== Sus scrofa POGLUT3, KDEL motif-containing protein 2 ==

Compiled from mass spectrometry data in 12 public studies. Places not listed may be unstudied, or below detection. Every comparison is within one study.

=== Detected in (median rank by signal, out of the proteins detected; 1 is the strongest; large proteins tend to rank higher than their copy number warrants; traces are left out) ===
- liver	rank 1100 of 5600 (1 study)
- lung	rank 770 of 2800 (2 studies, 390 to 1200)
- artery	rank 730 of 2100 (1 study)
- anterior pituitary cells	rank 1300 of 6400 (1 study)
- endometrium	rank 1200 of 5100 (1 study)
- breast	rank 1000 of 2200 (1 study)
- fermented sausage (Sus scrofa with Lactococcus lactis)	rank 1100 of 1900 (1 study)
- lung	rank 2100 of 6100 (1 study)
- IPEC-J2 cells (Sus scrofa with Salmonella enterica)	rank 1400 of 2100 (1 study)
- longissimus dorsi muscle	rank 2300 of 5100 (1 study)
- pancreatic ductal organoids	rank 3000 of 8300 (1 study)
- kidney	rank 2200 of 3300 (1 study)

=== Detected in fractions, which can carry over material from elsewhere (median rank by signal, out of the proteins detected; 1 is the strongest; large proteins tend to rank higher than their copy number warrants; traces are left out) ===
- artery, decellularized extracellular matrix	rank 640 of 2400 (1 study)